TG 18:2_18:2_21:0

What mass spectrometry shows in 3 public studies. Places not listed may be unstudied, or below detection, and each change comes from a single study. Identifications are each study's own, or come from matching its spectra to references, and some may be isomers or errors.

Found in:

- skeletal muscle (Danio rerio)	1 study
- blood plasma (Mus musculus)	1 study
- inguinal adipose tissue (Mus musculus)	1 study
- perigonadal adipose tissue (Mus musculus)	1 study